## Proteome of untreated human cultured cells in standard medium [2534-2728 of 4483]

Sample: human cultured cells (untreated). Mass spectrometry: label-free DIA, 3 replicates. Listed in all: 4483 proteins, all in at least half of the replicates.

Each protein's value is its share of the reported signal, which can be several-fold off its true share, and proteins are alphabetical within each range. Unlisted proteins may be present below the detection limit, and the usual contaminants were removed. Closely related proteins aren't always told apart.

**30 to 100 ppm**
ABCB10 – ATP-binding cassette sub-family B member 10, mitochondrial [Q9NRK6]
ABCF3 – ATP-binding cassette sub-family F member 3 [Q9NUQ8]
ABI2 – Abl interactor 2 [Q9NYB9]
ABRAXAS2 – BRISC complex subunit Abraxas 2 [Q15018]
ACADVL – Very long-chain specific acyl-CoA dehydrogenase, mitochondrial [P49748]
ACYP1 – Acylphosphatase-1 [P07311]
ADAM10 – Disintegrin and metalloproteinase domain-containing protein 10 [O14672]
ADO – 2-aminoethanethiol dioxygenase [Q96SZ5]
ADPGK – ADP-dependent glucokinase [Q9BRR6]
ALAS1 – 5-aminolevulinate synthase, non-specific, mitochondrial [P13196]
AMFR – E3 ubiquitin-protein ligase AMFR [Q9UKV5]
ANXA4 – Annexin A4 [P09525]
AQR – RNA helicase aquarius [O60306]
ARL6IP4 – ADP-ribosylation factor-like protein 6-interacting protein 4 [Q66PJ3]
ARMCX3 – Armadillo repeat-containing X-linked protein 3 [Q9UH62]
ASCC2 – Activating signal cointegrator 1 complex subunit 2 [Q9H1I8]
ASCC3 – Activating signal cointegrator 1 complex subunit 3 [Q8N3C0]
ATP1B1 – Sodium/potassium-transporting ATPase subunit beta-1 [P05026]
ATP6V0A1 – V-type proton ATPase 116 kDa subunit a 1 [Q93050]
BABAM2 – BRISC and BRCA1-A complex member 2 [Q9NXR7]
BCAS2 – Pre-mRNA-splicing factor SPF27 [O75934]
BIRC6 – Dual E2 ubiquitin-conjugating enzyme/E3 ubiquitin-protein ligase BIRC6 [Q9NR09]
BUD23 – 18S rRNA (guanine-N(7))-methyltransferase [O43709]
CA8 – Carbonic anhydrase-related protein [P35219]
CADM1 – Cell adhesion molecule 1 [Q9BY67]
CC2D1A – Coiled-coil and C2 domain-containing protein 1A [Q6P1N0]
CDC27 – Cell division cycle protein 27 homolog [P30260]
CDK5 – Cyclin-dependent kinase 5 [Q00535]
CDK5RAP3 – CDK5 regulatory subunit-associated protein 3 [Q96JB5]
CDK6 – Cyclin-dependent kinase 6 [Q00534]
CETN2 – Centrin-2 [P41208]
CHTOP – Chromatin target of PRMT1 protein [Q9Y3Y2]
CLPTM1L – Lipid scramblase CLPTM1L [Q96KA5]
COG2 – Conserved oligomeric Golgi complex subunit 2 [Q14746]
COG5 – Conserved oligomeric Golgi complex subunit 5 [Q9UP83]
COL6A1 – Collagen alpha-1(VI) chain [P12109]
COQ7 – NADPH-dependent 3-demethoxyubiquinone 3-hydroxylase, mitochondrial [Q99807]
CPSF1 – Cleavage and polyadenylation specificity factor subunit 1 [Q10570]
CPT1A – Carnitine O-palmitoyltransferase 1, liver isoform [P50416]
CTNNB1 – Catenin beta-1 [P35222]
CTU2 – Cytoplasmic tRNA 2-thiolation protein 2 [Q2VPK5]
CWC22 – Pre-mRNA-splicing factor CWC22 homolog [Q9HCG8]
DAG1 – Dystroglycan 1 [Q14118]
DDAH2 – Putative hydrolase DDAH2 [O95865]
DDX27 – Probable ATP-dependent RNA helicase DDX27 [Q96GQ7]
DDX47 – Probable ATP-dependent RNA helicase DDX47 [Q9H0S4]
DDX54 – ATP-dependent RNA helicase DDX54 [Q8TDD1]
EMC10 – ER membrane protein complex subunit 10 [Q5UCC4]
ERCC2 – General transcription and DNA repair factor IIH helicase subunit XPD [P18074]
ERI3 – ERI1 exoribonuclease 3 [O43414]
ESYT2 – Extended synaptotagmin 2 [A0A499FIX8]
FADD – FAS-associated death domain protein [Q13158]
FECH – Ferrochelatase, mitochondrial [P22830]
FKBP7 – Peptidyl-prolyl cis-trans isomerase FKBP7 [Q9Y680]
FMC1 – Protein FMC1 homolog [Q96HJ9]
FNDC3A – Fibronectin type-III domain-containing protein 3A [Q9Y2H6]
FNTA – Protein farnesyltransferase/geranylgeranyltransferase type-1 subunit alpha [P49354]
FUCA2 – Plasma alpha-L-fucosidase [Q9BTY2]
GADD45GIP1 – Large ribosomal subunit protein mL64 [Q8TAE8]
GATAD2A – Transcriptional repressor p66-alpha [Q86YP4]
GATD1 – Glutamine amidotransferase-like class 1 domain-containing protein 1 [Q8NB37]
GBA1 – Lysosomal acid glucosylceramidase [P04062]
GCFC2 – Intron Large complex component GCFC2 [P16383]
GEMIN8 – Gem-associated protein 8 [Q9NWZ8]
GFUS – GDP-L-fucose synthase [Q13630]
GGA1 – ADP-ribosylation factor-binding protein GGA1 [Q9UJY5]
GINS1 – DNA replication complex GINS protein PSF1 [Q14691]
GNG12 – Guanine nucleotide-binding protein G(I)/G(S)/G(O) subunit gamma-12 [Q9UBI6]
GTF3C4 – General transcription factor 3C polypeptide 4 [Q9UKN8]
HDHD3 – Haloacid dehalogenase-like hydrolase domain-containing protein 3 [Q9BSH5]
HEATR1 – HEAT repeat-containing protein 1 [Q9H583]
HMGN5 – High mobility group nucleosome-binding domain-containing protein 5 [P82970]
HNRNPH2 – Heterogeneous nuclear ribonucleoprotein H2 [P55795]
IPO11 – Importin-11 [Q9UI26]
IRF2BP1 – Interferon regulatory factor 2-binding protein 1 [Q8IU81]
IRF3 – Interferon regulatory factor 3 [Q14653]
LAMC1 – Laminin subunit gamma-1 [P11047]
LAMTOR5 – Ragulator complex protein LAMTOR5 [O43504]
LCMT1 – Leucine carboxyl methyltransferase 1 [Q9UIC8]
LGMN – Legumain [Q99538]
LIG3 – DNA ligase 3 [P49916]
LMNB2 – Lamin-B2 [Q03252]
LRBA – LPS responsive beige-like anchor protein [A0A494BZW2]
LZTFL1 – Leucine zipper transcription factor-like protein 1 [Q9NQ48]
MAP7D2 – MAP7 domain-containing protein 2 [Q96T17]
MARK2 – non-specific serine/threonine protein kinase [E9PC69]
MBD3 – Methyl-CpG-binding domain protein 3 [O95983]
MBOAT7 – Membrane-bound acylglycerophosphatidylinositol O-acyltransferase MBOAT7 [Q96N66]
METTL13 – eEF1A lysine and N-terminal methyltransferase [Q8N6R0]
MICAL3 – [F-actin]-monooxygenase MICAL3 [Q7RTP6]
MICOS10 – MICOS complex subunit MIC10 [Q5TGZ0]
MINDY3 – Ubiquitin carboxyl-terminal hydrolase MINDY-3 [Q9H8M7]
MMGT1 – ER membrane protein complex subunit 5 [Q8N4V1]
MMTAG2 – Multiple myeloma tumor-associated protein 2 [Q9BU76]
MOCS2 – Molybdopterin synthase sulfur carrier subunit [O96033]
MPP1 – 55 kDa erythrocyte membrane protein [Q00013]
MRPL48 – Large ribosomal subunit protein mL48 [Q96GC5]
MRPS21 – Small ribosomal subunit protein bS21m [P82921]
MRPS30 – Large ribosomal subunit protein mL65 [Q9NP92]
MT-ND4 – NADH-ubiquinone oxidoreductase chain 4 [P03905]
MTA1 – Metastasis-associated protein MTA1 [Q13330]
MTOR – Serine/threonine-protein kinase mTOR [P42345]
NAA20 – N-alpha-acetyltransferase 20 [P61599]
NCAM1 – Neural cell adhesion molecule 1 [P13591]
NDUFAF7 – Protein arginine methyltransferase NDUFAF7, mitochondrial [Q7L592]
NDUFB8 – NADH dehydrogenase [ubiquinone] 1 beta subcomplex subunit 8, mitochondrial [O95169]
NEK9 – Serine/threonine-protein kinase Nek9 [Q8TD19]
NIBAN2 – Protein Niban 2 [Q96TA1]
NT5C3A – Cytosolic 5'-nucleotidase 3A [Q9H0P0]
NT5C3B – 7-methylguanosine phosphate-specific 5'-nucleotidase [Q969T7]
OBSL1 – Obscurin-like protein 1 [O75147]
OS9 – Protein OS-9 [Q13438]
OSBPL11 – Oxysterol-binding protein-related protein 11 [Q9BXB4]
P4HA2 – Prolyl 4-hydroxylase subunit alpha-2 [O15460]
PAF1 – RNA polymerase II-associated factor 1 homolog [Q8N7H5]
PAK4 – Serine/threonine-protein kinase PAK 4 [O96013]
PANK4 – 4'-phosphopantetheine phosphatase [Q9NVE7]
PC – Pyruvate carboxylase, mitochondrial [P11498]
PDLIM7 – PDZ and LIM domain protein 7 [Q9NR12]
PEX14 – Peroxisomal membrane protein PEX14 [O75381]
PEX19 – Peroxisomal biogenesis factor 19 [P40855]
PHKA1 – Phosphorylase b kinase regulatory subunit alpha, skeletal muscle isoform [P46020]
PIH1D1 – PIH1 domain-containing protein 1 [Q9NWS0]
PKN3 – Serine/threonine-protein kinase N3 [Q6P5Z2]
PLCG1 – 1-phosphatidylinositol 4,5-bisphosphate phosphodiesterase gamma-1 [P19174]
PNPO – Pyridoxine-5'-phosphate oxidase [Q9NVS9]
POGLUT3 – Protein O-glucosyltransferase 3 [Q7Z4H8]
POLE4 – DNA polymerase epsilon subunit 4 [Q9NR33]
POLR2A – DNA-directed RNA polymerase II subunit RPB1 [P24928]
POLR2H – DNA-directed RNA polymerases I, II, and III subunit RPABC3 [P52434]
POLRMT – DNA-directed RNA polymerase, mitochondrial [O00411]
POP7 – Ribonuclease P protein subunit p20 [O75817]
PPIL3 – Peptidyl-prolyl cis-trans isomerase-like 3 [Q9H2H8]
PPP2R5C – Serine/threonine-protein phosphatase 2A 56 kDa regulatory subunit gamma isoform [Q13362]
PPP4R2 – Serine/threonine-protein phosphatase 4 regulatory subunit 2 [Q9NY27]
PRKAA2 – 5'-AMP-activated protein kinase catalytic subunit alpha-2 [P54646]
PRORP – Mitochondrial ribonuclease P catalytic subunit [O15091]
PRRC1 – Protein PRRC1 [Q96M27]
PSME4 – Proteasome activator complex subunit 4 [Q14997]
PTDSS2 – Phosphatidylserine synthase 2 [Q9BVG9]
PTER – N-acetyltaurine hydrolase [Q96BW5]
PTP4A2 – Protein tyrosine phosphatase type IVA 2 [Q12974]
PTRHD1 – Putative peptidyl-tRNA hydrolase PTRHD1 [Q6GMV3]
QPCTL – Glutaminyl-peptide cyclotransferase-like protein [Q9NXS2]
QTRT2 – Queuine tRNA-ribosyltransferase accessory subunit 2 [Q9H974]
RAB3D – Ras-related protein Rab-3D [O95716]
RAB3GAP2 – Rab3 GTPase-activating protein non-catalytic subunit [Q9H2M9]
RABEP2 – Rab GTPase-binding effector protein 2 [Q9H5N1]
RABL3 – Rab-like protein 3 [Q5HYI8]
RAD50 – DNA repair protein RAD50 [Q92878]
RFC1 – Replication factor C subunit 1 [P35251]
RHOT1 – Mitochondrial Rho GTPase 1 [Q8IXI2]
RLIG1 – RNA ligase 1 [Q8N999]
RNASEH2B – Ribonuclease H2 subunit B [Q5TBB1]
RNF5 – E3 ubiquitin-protein ligase RNF5 [Q99942]
SCRIB – Protein scribble homolog [Q14160]
SETD3 – Actin-histidine N-methyltransferase [Q86TU7]
SH3GLB2 – Endophilin-B2 [Q9NR46]
SIN3A – Paired amphipathic helix protein Sin3a [Q96ST3]
SLC25A32 – Solute carrier family 25 member 32 [Q9H2D1]
SLC39A10 – Zinc transporter ZIP10 [Q9ULF5]
SLX9 – Ribosome biogenesis protein SLX9 homolog [Q9NSI2]
SMARCA4 – SWI/SNF-related matrix-associated actin-dependent regulator of chromatin subfamily A member 4 [P51532]
SNAP23 – Synaptosomal-associated protein 23 [O00161]
SON – Protein SON [P18583]
STX4 – Syntaxin-4 [Q12846]
TBC1D13 – TBC1 domain family member 13 [Q9NVG8]
TBL1XR1 – F-box-like/WD repeat-containing protein TBL1XR1 [Q9BZK7]
TERF2 – Telomeric repeat-binding factor 2 [Q15554]
TFB2M – Dimethyladenosine transferase 2, mitochondrial [Q9H5Q4]
THEM6 – Protein THEM6 [Q8WUY1]
TLE3 – TLE family member 3, transcriptional corepressor [H0YKT5]
TMED7 – Transmembrane emp24 domain-containing protein 7 [Q9Y3B3]
TMEM9 – Proton-transporting V-type ATPase complex assembly regulator TMEM9 [Q9P0T7]
TMSB15A/TMSB15B/TMSB15C – Thymosin beta-15A [P0CG34]
TNKS1BP1 – 182 kDa tankyrase-1-binding protein [Q9C0C2]
TOE1 – Target of EGR1 protein 1 [Q96GM8]
TP53BP1 – TP53-binding protein 1 [Q12888]
TPD52 – Tumor protein D52 [P55327]
TRIAP1 – TP53-regulated inhibitor of apoptosis 1 [O43715]
TRIM25 – E3 ubiquitin/ISG15 ligase TRIM25 [Q14258]
TRMT61B – tRNA (adenine(58)-N(1))-methyltransferase, mitochondrial [Q9BVS5]
TSPAN13 – Tetraspanin-13 [O95857]
UAP1L1 – UDP-N-acetylhexosamine pyrophosphorylase-like protein 1 [Q3KQV9]
UBAP2 – Ubiquitin-associated protein 2 [Q5T6F2]
UBQLN2 – Ubiquilin-2 [Q9UHD9]
UBR2 – E3 ubiquitin-protein ligase UBR2 [Q8IWV8]
UTRN – Utrophin [P46939]
WASH3P/WASH2P – Putative WAS protein family homolog 3 [C4AMC7]
WDR48 – WD repeat-containing protein 48 [Q8TAF3]
WIPF2 – WAS/WASL-interacting protein family member 2 [Q8TF74]
WNK1 – Serine/threonine-protein kinase WNK1 [Q9H4A3]
ZC3H18 – Zinc finger CCCH domain-containing protein 18 [Q86VM9]
ZPR1 – Zinc finger protein ZPR1 [O75312]
ZWINT – Outer kinetochore KNL1 complex subunit ZWINT [O95229]